**Escherichia coli Flap endonuclease Xni (ygdG)**

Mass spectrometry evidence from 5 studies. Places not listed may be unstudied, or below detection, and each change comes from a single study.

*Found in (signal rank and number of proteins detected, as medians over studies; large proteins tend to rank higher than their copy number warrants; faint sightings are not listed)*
• cultured cells	#1400 of 2300 (4 studies, 880 to 1700)

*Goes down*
• periplasmic hGH production (Hbp signal peptide) vs empty vector — Escherichia coli W3110 Δrha cells carrying a rhamnose-inducible expression vector, grown in LB — quantified only in empty vector (n=3)
• periplasmic hGH production (OmpA signal peptide) vs empty vector — Escherichia coli W3110 Δrha cells carrying a rhamnose-inducible expression vector, grown in LB — quantified only in empty vector (n=3)
• periplasmic hGH production (PhoA signal peptide) vs empty vector — Escherichia coli W3110 Δrha cells carrying a rhamnose-inducible expression vector, grown in LB — quantified only in empty vector (n=3)